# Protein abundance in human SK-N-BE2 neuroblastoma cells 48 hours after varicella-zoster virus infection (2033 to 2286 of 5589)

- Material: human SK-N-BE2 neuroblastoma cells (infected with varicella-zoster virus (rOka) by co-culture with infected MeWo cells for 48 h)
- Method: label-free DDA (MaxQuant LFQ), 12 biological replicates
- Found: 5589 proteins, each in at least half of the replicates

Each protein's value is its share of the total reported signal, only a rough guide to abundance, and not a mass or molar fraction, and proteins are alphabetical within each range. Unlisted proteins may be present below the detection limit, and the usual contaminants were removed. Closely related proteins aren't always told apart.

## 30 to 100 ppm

| gene name | protein id | name | organism |
| --- | --- | --- | --- |
| ABCD3 | P28288 | ATP-binding cassette sub-family D member 3 | Homo sapiens |
| ACOT9 | Q9Y305 | Acyl-coenzyme A thioesterase 9, mitochondrial | Homo sapiens |
| ADD2 | P35612 | Beta-adducin | Homo sapiens |
| ADRM1 | Q16186 | Proteasomal ubiquitin receptor ADRM1 | Homo sapiens |
| AFDN | P55196 | Afadin | Homo sapiens |
| AGO2 | Q9UKV8 | Protein argonaute-2 | Homo sapiens |
| AKAP8 | O43823 | A-kinase anchor protein 8 | Homo sapiens |
| AKAP8L | Q9ULX6 | A-kinase anchor protein 8-like | Homo sapiens |
| AKAP9 | Q99996 | A-kinase anchor protein 9 | Homo sapiens |
| AKR1C3 | P42330 | Aldo-keto reductase family 1 member C3 | Homo sapiens |
| ALDH3A2 | P51648 | Aldehyde dehydrogenase family 3 member A2 | Homo sapiens |
| ANKHD1 | Q8IWZ3 | Ankyrin repeat and KH domain-containing protein 1 | Homo sapiens |
| AP3B1 | O00203 | AP-3 complex subunit beta-1 | Homo sapiens |
| ARF5 | P84085 | ADP-ribosylation factor 5 | Homo sapiens |
| ARHGAP1 | Q07960 | Rho GTPase-activating protein 1 | Homo sapiens |
| ARHGAP17 | Q68EM7 | Rho GTPase-activating protein 17 | Homo sapiens |
| ARID1B | Q8NFD5 | AT-rich interactive domain-containing protein 1B | Homo sapiens |
| ARL6IP5 | O75915 | PRA1 family protein 3 | Homo sapiens |
| ARPC4 | P59998 | Actin-related protein 2/3 complex subunit 4 | Homo sapiens |
| ASXL1 | Q8IXJ9 | Polycomb group protein ASXL1 | Homo sapiens |
| ATP5F1D | P30049 | ATP synthase F(1) complex subunit delta, mitochondrial | Homo sapiens |
| ATP6V0C | P27449 | V-type proton ATPase 16 kDa proteolipid subunit c | Homo sapiens |
| BCL2L13 | Q9BXK5 | Bcl-2-like protein 13 | Homo sapiens |
| BID | P55957 | BH3-interacting domain death agonist | Homo sapiens |
| BRCC3 | P46736 | Lys-63-specific deubiquitinase BRCC36 | Homo sapiens |
| BTAF1 | O14981 | TATA-binding protein-associated factor 172 | Homo sapiens |
| BUB1B | O60566 | Mitotic checkpoint serine/threonine-protein kinase BUB1 beta | Homo sapiens |
| C9orf78 | Q9NZ63 | Splicing factor C9orf78 | Homo sapiens |
| CADM1 | Q9BY67 | Cell adhesion molecule 1 | Homo sapiens |
| CAMK4 | Q16566 | Calcium/calmodulin-dependent protein kinase type IV | Homo sapiens |
| CAMSAP2 | Q08AD1 | Calmodulin-regulated spectrin-associated protein 2 | Homo sapiens |
| CAPN2 | P17655 | Calpain-2 catalytic subunit | Homo sapiens |
| CAPNS1 | P04632 | Calpain small subunit 1 | Homo sapiens |
| CASK | O14936 | Peripheral plasma membrane protein CASK | Homo sapiens |
| CBX8 | Q9HC52 | Chromobox protein homolog 8 | Homo sapiens |
| CCDC88A | Q3V6T2 | Girdin | Homo sapiens |
| CDC42BPB | Q9Y5S2 | Serine/threonine-protein kinase MRCK beta | Homo sapiens |
| CDH2 | P19022 | Cadherin-2 | Homo sapiens |
| CDK12 | Q9NYV4 | Cyclin-dependent kinase 12 | Homo sapiens |
| CERS2 | Q96G23 | Ceramide synthase 2 | Homo sapiens |
| CFAP20 | Q9Y6A4 | Cilia- and flagella-associated protein 20 | Homo sapiens |
| CHLSN | Q9BRJ6 | Protein cholesin | Homo sapiens |
| CMBL | Q96DG6 | Carboxymethylenebutenolidase homolog | Homo sapiens |
| CMTR1 | Q8N1G2 | Cap-specific mRNA (nucleoside-2'-O-)-methyltransferase 1 | Homo sapiens |
| CNPY3 | Q9BT09 | Protein canopy homolog 3 | Homo sapiens |
| COMT | P21964 | Catechol O-methyltransferase | Homo sapiens |
| COPS7B | Q9H9Q2 | COP9 signalosome complex subunit 7b | Homo sapiens |
| COQ8A | Q8NI60 | Atypical kinase COQ8A, mitochondrial | Homo sapiens |
| CORO7 | P57737 | Coronin-7 | Homo sapiens |
| COX6B1 | P14854 | Cytochrome c oxidase subunit 6B1 | Homo sapiens |
| CPPED1 | Q9BRF8 | Serine/threonine-protein phosphatase CPPED1 | Homo sapiens |
| CRABP1 | P29762 | Cellular retinoic acid-binding protein 1 | Homo sapiens |
| CRACD | Q6ZU35 | Capping protein-inhibiting regulator of actin dynamics | Homo sapiens |
| CRK | P46108 | Adapter molecule crk | Homo sapiens |
| CRTAP | O75718 | Cartilage-associated protein | Homo sapiens |
| CSK | P41240 | Tyrosine-protein kinase CSK | Homo sapiens |
| CWF19L1 | Q69YN2 | CWF19-like protein 1 | Homo sapiens |
| DCTN3 | O75935 | Dynactin subunit 3 | Homo sapiens |
| DCTN4 | Q9UJW0 | Dynactin subunit 4 | Homo sapiens |
| DCXR | Q7Z4W1 | L-xylulose reductase | Homo sapiens |
| DDX49 | Q9Y6V7 | Probable ATP-dependent RNA helicase DDX49 | Homo sapiens |
| DDX52 | Q9Y2R4 | Probable ATP-dependent RNA helicase DDX52 | Homo sapiens |
| DHPS | P49366 | Deoxyhypusine synthase | Homo sapiens |
| DHX57 | Q6P158 | Putative ATP-dependent RNA helicase DHX57 | Homo sapiens |
| EBP | Q15125 | 3-beta-hydroxysteroid-Delta(8),Delta(7)-isomerase | Homo sapiens |
| EED | O75530 | Polycomb protein EED | Homo sapiens |
| EIF4EBP1 | Q13541 | Eukaryotic translation initiation factor 4E-binding protein 1 | Homo sapiens |
| ELAVL2 | Q12926 | ELAV-like protein 2 | Homo sapiens |
| EXOC4 | Q96A65 | Exocyst complex component 4 | Homo sapiens |
| EXOSC1 | Q9Y3B2 | Exosome complex component CSL4 | Homo sapiens |
| EXOSC3 | Q9NQT5 | Exosome complex component RRP40 | Homo sapiens |
| EXOSC6 | Q5RKV6 | Exosome complex component MTR3 | Homo sapiens |
| EXOSC9 | Q06265 | Exosome complex component RRP45 | Homo sapiens |
| FABP6 | P51161 | Gastrotropin | Homo sapiens |
| FAM162A | Q96A26 | Protein FAM162A | Homo sapiens |
| FAM50A | Q14320 | Protein FAM50A | Homo sapiens |
| FAM98A | Q8NCA5 | Protein FAM98A | Homo sapiens |
| FKBP1A | P62942 | Peptidyl-prolyl cis-trans isomerase FKBP1A | Homo sapiens |
| FKBP9 | O95302 | Peptidyl-prolyl cis-trans isomerase FKBP9 | Homo sapiens |
| GABARAPL2 | P60520 | Gamma-aminobutyric acid receptor-associated protein-like 2 | Homo sapiens |
| GBE1 | Q04446 | 1,4-alpha-glucan-branching enzyme | Homo sapiens |
| GIPC1 | O14908 | PDZ domain-containing protein GIPC1 | Homo sapiens |
| GIT1 | Q9Y2X7 | ARF GTPase-activating protein GIT1 | Homo sapiens |
| GLRX5 | Q86SX6 | Glutaredoxin-related protein 5, mitochondrial | Homo sapiens |
| GNAI1 | P63096 | Guanine nucleotide-binding protein G(i) subunit alpha-1 | Homo sapiens |
| GNE | Q9Y223 | Bifunctional UDP-N-acetylglucosamine 2-epimerase/N-acetylmannosamine kinase | Homo sapiens |
| GOPC | Q9HD26 | Golgi-associated PDZ and coiled-coil motif-containing protein | Homo sapiens |
| GPATCH4 | Q5T3I0 | G patch domain-containing protein 4 | Homo sapiens |
| GPD2 | P43304 | Glycerol-3-phosphate dehydrogenase, mitochondrial | Homo sapiens |
| GPX7 | Q96SL4 | Glutathione peroxidase 7 | Homo sapiens |
| GRWD1 | Q9BQ67 | Glutamate-rich WD repeat-containing protein 1 | Homo sapiens |
| GSTT2B/GSTT2 | P0CG30 | Glutathione S-transferase theta-2B | Homo sapiens |
| GTF2F1 | P35269 | General transcription factor IIF subunit 1 | Homo sapiens |
| GTF3C3 | Q9Y5Q9 | General transcription factor 3C polypeptide 3 | Homo sapiens |
| HBS1L | Q9Y450 | HBS1-like protein | Homo sapiens |
| HERC2 | O95714 | E3 ubiquitin-protein ligase HERC2 | Homo sapiens |
| HLTF | Q14527 | Helicase-like transcription factor | Homo sapiens |
| HPF1 | Q9NWY4 | Histone PARylation factor 1 | Homo sapiens |
| HSPA14 | Q0VDF9 | Heat shock 70 kDa protein 14 | Homo sapiens |
| HTRA2 | O43464 | Serine protease HTRA2, mitochondrial | Homo sapiens |
| IDH3G | P51553 | Isocitrate dehydrogenase [NAD] subunit gamma, mitochondrial | Homo sapiens |
| INTS13 | Q9NVM9 | Integrator complex subunit 13 | Homo sapiens |
| IST1 | P53990 | IST1 homolog | Homo sapiens |
| KGD4 | P82909 | Alpha-ketoglutarate dehydrogenase component 4 | Homo sapiens |
| KHDRBS3 | O75525 | KH domain-containing, RNA-binding, signal transduction-associated protein 3 | Homo sapiens |
| KIF14 | Q15058 | Kinesin-like protein KIF14 | Homo sapiens |
| KIFBP | Q96EK5 | KIF-binding protein | Homo sapiens |
| KNOP1 | Q1ED39 | Lysine-rich nucleolar protein 1 | Homo sapiens |
| KNTC1 | P50748 | Kinetochore-associated protein 1 | Homo sapiens |
| KRI1 | Q8N9T8 | Protein KRI1 homolog | Homo sapiens |
| LAMP1 | P11279 | Lysosome-associated membrane glycoprotein 1 | Homo sapiens |
| LASP1 | Q14847 | LIM and SH3 domain protein 1 | Homo sapiens |
| LCLAT1 | Q6UWP7 | Lysocardiolipin acyltransferase 1 | Homo sapiens |
| LIN7C | Q9NUP9 | Protein lin-7 homolog C | Homo sapiens |
| LSM3 | P62310 | U6 snRNA-associated Sm-like protein LSm3 | Homo sapiens |
| LSM8 | O95777 | U6 snRNA-associated Sm-like protein LSm8 | Homo sapiens |
| MAVS | Q7Z434 | Mitochondrial antiviral-signaling protein | Homo sapiens |
| MAX | P61244 | Protein max | Homo sapiens |
| MCAT | Q8IVS2 | Malonyl-CoA-acyl carrier protein transacylase, mitochondrial | Homo sapiens |
| MEPCE | Q7L2J0 | 7SK snRNA methylphosphate capping enzyme | Homo sapiens |
| METTL13 | Q8N6R0 | eEF1A lysine and N-terminal methyltransferase | Homo sapiens |
| MEX3A | A1L020 | RNA-binding protein MEX3A | Homo sapiens |
| MFAP2 | P55001 | Microfibrillar-associated protein 2 | Homo sapiens |
| MFN2 | O95140 | Mitofusin-2 | Homo sapiens |
| MMS19 | Q96T76 | MMS19 nucleotide excision repair protein homolog | Homo sapiens |
| MMUT | P22033 | Methylmalonyl-CoA mutase, mitochondrial | Homo sapiens |
| MORF4L1 | Q9UBU8 | Mortality factor 4-like protein 1 | Homo sapiens |
| MRPL14 | Q6P1L8 | Large ribosomal subunit protein uL14m | Homo sapiens |
| MRPL24 | Q96A35 | Large ribosomal subunit protein uL24m | Homo sapiens |
| MRPL28 | Q13084 | Large ribosomal subunit protein bL28m | Homo sapiens |
| MRPL47 | Q9HD33 | Large ribosomal subunit protein uL29m | Homo sapiens |
| MRPL49 | Q13405 | Large ribosomal subunit protein mL49 | Homo sapiens |
| MRPL50 | Q8N5N7 | Large ribosomal subunit protein mL50 | Homo sapiens |
| MRPL9 | Q9BYD2 | Large ribosomal subunit protein bL9m | Homo sapiens |
| MRPS31 | Q92665 | Small ribosomal subunit protein mS31 | Homo sapiens |
| MRPS34 | P82930 | Small ribosomal subunit protein mS34 | Homo sapiens |
| MRRF | Q96E11 | Ribosome-recycling factor, mitochondrial | Homo sapiens |
| MSI1 | O43347 | RNA-binding protein Musashi homolog 1 | Homo sapiens |
| MTA3 | Q9BTC8 | Metastasis-associated protein MTA3 | Homo sapiens |
| NAA25 | Q14CX7 | N-alpha-acetyltransferase 25, NatB auxiliary subunit | Homo sapiens |
| NBAS | A2RRP1 | NBAS subunit of NRZ tethering complex | Homo sapiens |
| NDUFA7 | O95182 | NADH dehydrogenase [ubiquinone] 1 alpha subcomplex subunit 7 | Homo sapiens |
| NDUFV3 | P56181 | NADH dehydrogenase [ubiquinone] flavoprotein 3, mitochondrial | Homo sapiens |
| NELFCD | Q8IXH7 | Negative elongation factor C/D | Homo sapiens |
| NELFE | P18615 | Negative elongation factor E | Homo sapiens |
| NHERF1 | O14745 | Na(+)/H(+) exchange regulatory cofactor NHE-RF1 | Homo sapiens |
| NIT2 | Q9NQR4 | Omega-amidase NIT2 | Homo sapiens |
| NMD3 | Q96D46 | 60S ribosomal export protein NMD3 | Homo sapiens |
| NSD3 | Q9BZ95 | Histone-lysine N-methyltransferase NSD3 | Homo sapiens |
| NSDHL | Q15738 | Sterol-4-alpha-carboxylate 3-dehydrogenase, decarboxylating | Homo sapiens |
| NTMT1 | Q9BV86 | N-terminal Xaa-Pro-Lys N-methyltransferase 1 | Homo sapiens |
| NUP37 | Q8NFH4 | Nucleoporin Nup37 | Homo sapiens |
| NUP43 | Q8NFH3 | Nucleoporin Nup43 | Homo sapiens |
| NUP62 | P37198 | Nuclear pore glycoprotein p62 | Homo sapiens |
| ORF0 | Q9E2H5 | Membrane protein 0 | Varicella-zoster virus |
| ORF58 | Q9J3N3 | Nuclear phosphoprotein UL3 homolog | Varicella-zoster virus |
| ORF65 | Q77NN6 | Envelope protein US9 | Varicella-zoster virus |
| OSBPL1A | Q9BXW6 | Oxysterol-binding protein-related protein 1 | Homo sapiens |
| PACSIN2 | Q9UNF0 | Protein kinase C and casein kinase substrate in neurons protein 2 | Homo sapiens |
| PDCD6 | O75340 | Programmed cell death protein 6 | Homo sapiens |
| PDIA2 | Q13087 | Protein disulfide-isomerase A2 | Homo sapiens |
| PDLIM3 | Q53GG5 | PDZ and LIM domain protein 3 | Homo sapiens |
| PFKL | P17858 | ATP-dependent 6-phosphofructokinase, liver type | Homo sapiens |
| PGM2L1 | Q6PCE3 | Glucose 1,6-bisphosphate synthase | Homo sapiens |
| PGM3 | O95394 | Phosphoacetylglucosamine mutase | Homo sapiens |
| PHC2 | Q8IXK0 | Polyhomeotic-like protein 2 | Homo sapiens |
| PHF14 | O94880 | PHD finger protein 14 | Homo sapiens |
| PPIF | P30405 | Peptidyl-prolyl cis-trans isomerase F, mitochondrial | Homo sapiens |
| PPIL4 | Q8WUA2 | Peptidyl-prolyl cis-trans isomerase-like 4 | Homo sapiens |
| PPM1A | P35813 | Protein phosphatase 1A | Homo sapiens |
| PPP1CC | P36873 | Serine/threonine-protein phosphatase PP1-gamma catalytic subunit | Homo sapiens |
| PRP4K | Q13523 | Serine/threonine-protein kinase PRP4 homolog | Homo sapiens |
| PRPF31 | Q8WWY3 | U4/U6 small nuclear ribonucleoprotein Prp31 | Homo sapiens |
| PRPF38A | Q8NAV1 | Pre-mRNA-splicing factor 38A | Homo sapiens |
| PSMD9 | O00233 | 26S proteasome non-ATPase regulatory subunit 9 | Homo sapiens |
| PSME2 | Q9UL46 | Proteasome activator complex subunit 2 | Homo sapiens |
| PSME4 | Q14997 | Proteasome activator complex subunit 4 | Homo sapiens |
| PSMG1 | O95456 | Proteasome assembly chaperone 1 | Homo sapiens |
| PSPH | P78330 | Phosphoserine phosphatase | Homo sapiens |
| PTGES2 | Q9H7Z7 | Prostaglandin E synthase 2 | Homo sapiens |
| PTPN11 | Q06124 | Tyrosine-protein phosphatase non-receptor type 11 | Homo sapiens |
| QPRT | Q15274 | Nicotinate-nucleotide pyrophosphorylase [carboxylating] | Homo sapiens |
| QTRT1 | Q9BXR0 | Queuine tRNA-ribosyltransferase catalytic subunit 1 | Homo sapiens |
| RAB4A | P20338 | Ras-related protein Rab-4A | Homo sapiens |
| RBM19 | Q9Y4C8 | Probable RNA-binding protein 19 | Homo sapiens |
| RBM22 | Q9NW64 | Pre-mRNA-splicing factor RBM22 | Homo sapiens |
| RBM26 | Q5T8P6 | RNA-binding protein 26 | Homo sapiens |
| RBM27 | Q9P2N5 | RNA-binding protein 27 | Homo sapiens |
| RDH14 | Q9HBH5 | Retinol dehydrogenase 14 | Homo sapiens |
| RRP15 | Q9Y3B9 | RRP15-like protein | Homo sapiens |
| RRP8 | O43159 | Ribosomal RNA-processing protein 8 | Homo sapiens |
| RTF1 | Q92541 | RNA polymerase-associated protein RTF1 homolog | Homo sapiens |
| S100A11 | P31949 | Protein S100-A11 | Homo sapiens |
| SCAF4 | O95104 | SR-related and CTD-associated factor 4 | Homo sapiens |
| SCG2 | P13521 | Secretogranin-2 | Homo sapiens |
| SDF4 | Q9BRK5 | 45 kDa calcium-binding protein | Homo sapiens |
| SEC23IP | Q9Y6Y8 | SEC23-interacting protein | Homo sapiens |
| SERPINB6 | P35237 | Serpin B6 | Homo sapiens |
| SKIC2 | Q15477 | Superkiller complex protein 2 | Homo sapiens |
| SLC25A1 | P53007 | Tricarboxylate transport protein, mitochondrial | Homo sapiens |
| SMARCB1 | Q12824 | SWI/SNF-related matrix-associated actin-dependent regulator of chromatin subfamily B member 1 | Homo sapiens |
| SMARCD2 | Q92925 | SWI/SNF-related matrix-associated actin-dependent regulator of chromatin subfamily D member 2 | Homo sapiens |
| SMPD4 | Q9NXE4 | Sphingomyelin phosphodiesterase 4 | Homo sapiens |
| SNRPG/SNRPGP15 | P62308 | Small nuclear ribonucleoprotein G | Homo sapiens |
| SNX3 | O60493 | Sorting nexin-3 | Homo sapiens |
| SNX6 | Q9UNH7 | Sorting nexin-6 | Homo sapiens |
| SSR1 | P43307 | Translocon-associated protein subunit alpha | Homo sapiens |
| STK26 | Q9P289 | Serine/threonine-protein kinase 26 | Homo sapiens |
| STOM | P27105 | Stomatin | Homo sapiens |
| SUCLG2 | Q96I99 | Succinate--CoA ligase [GDP-forming] subunit beta, mitochondrial | Homo sapiens |
| SUN1 | O94901 | SUN domain-containing protein 1 | Homo sapiens |
| SYT1 | P21579 | Synaptotagmin-1 | Homo sapiens |
| TACC2 | O95359 | Transforming acidic coiled-coil-containing protein 2 | Homo sapiens |
| TCAF1 | Q9Y4C2 | TRPM8 channel-associated factor 1 | Homo sapiens |
| TERF2 | Q15554 | Telomeric repeat-binding factor 2 | Homo sapiens |
| TFB2M | Q9H5Q4 | Dimethyladenosine transferase 2, mitochondrial | Homo sapiens |
| THEM6 | Q8WUY1 | Protein THEM6 | Homo sapiens |
| THNSL1 | Q8IYQ7 | Threonine synthase-like 1 | Homo sapiens |
| TIMM10 | P62072 | Mitochondrial import inner membrane translocase subunit Tim10 | Homo sapiens |
| TM9SF2 | Q99805 | Transmembrane 9 superfamily member 2 | Homo sapiens |
| TMED2 | Q15363 | Transmembrane emp24 domain-containing protein 2 | Homo sapiens |
| TOMM20 | Q15388 | Mitochondrial import receptor subunit TOM20 homolog | Homo sapiens |
| TPM1 | P09493 | Tropomyosin alpha-1 chain | Homo sapiens |
| TRIP12 | Q14669 | E3 ubiquitin-protein ligase TRIP12 | Homo sapiens |
| TRMT5 | Q32P41 | tRNA (guanine(37)-N(1))-methyltransferase | Homo sapiens |
| TSG101 | Q99816 | Tumor susceptibility gene 101 protein | Homo sapiens |
| TSPYL5 | Q86VY4 | Testis-specific Y-encoded-like protein 5 | Homo sapiens |
| TSR1 | Q2NL82 | Pre-rRNA-processing protein TSR1 homolog | Homo sapiens |
| TTN | Q8WZ42 | Titin | Homo sapiens |
| TXNDC12 | O95881 | Thioredoxin domain-containing protein 12 | Homo sapiens |
| TXNDC17 | Q9BRA2 | Thioredoxin domain-containing protein 17 | Homo sapiens |
| UBA6 | A0AVT1 | Ubiquitin-like modifier-activating enzyme 6 | Homo sapiens |
| UBE2M | P61081 | NEDD8-conjugating enzyme Ubc12 | Homo sapiens |
| UBE2R2 | Q712K3 | Ubiquitin-conjugating enzyme E2 R2 | Homo sapiens |
| UBE2S | Q16763 | Ubiquitin-conjugating enzyme E2 S | Homo sapiens |
| UBE3A | Q05086 | Ubiquitin-protein ligase E3A | Homo sapiens |
| UBE4A | Q14139 | Ubiquitin conjugation factor E4 A | Homo sapiens |
| UBQLN4 | Q9NRR5 | Ubiquilin-4 | Homo sapiens |
| UCK2 | Q9BZX2 | Uridine-cytidine kinase 2 | Homo sapiens |
| UNC45A | Q9H3U1 | Protein unc-45 homolog A | Homo sapiens |
| UQCRQ | O14949 | Cytochrome b-c1 complex subunit 8 | Homo sapiens |
| URB1 | O60287 | Nucleolar pre-ribosomal-associated protein 1 | Homo sapiens |
| USP15 | Q9Y4E8 | Ubiquitin carboxyl-terminal hydrolase 15 | Homo sapiens |
| UTP11 | Q9Y3A2 | Probable U3 small nucleolar RNA-associated protein 11 | Homo sapiens |
| VAMP3 | Q15836 | Vesicle-associated membrane protein 3 | Homo sapiens |
| VPS4A | Q9UN37 | Vacuolar protein sorting-associated protein 4A | Homo sapiens |
| WDR33 | Q9C0J8 | pre-mRNA 3' end processing protein WDR33 | Homo sapiens |
| WEE1 | P30291 | Wee1-like protein kinase | Homo sapiens |
| XRCC1 | P18887 | DNA repair protein XRCC1 | Homo sapiens |
| ZC3H13 | Q5T200 | Zinc finger CCCH domain-containing protein 13 | Homo sapiens |
| ZMYM2 | Q9UBW7 | Zinc finger MYM-type protein 2 | Homo sapiens |
| ZNF280C | Q8ND82 | Zinc finger protein 280C | Homo sapiens |
| ZPR1 | O75312 | Zinc finger protein ZPR1 | Homo sapiens |
| ZRANB2 | O95218 | Zinc finger Ran-binding domain-containing protein 2 | Homo sapiens |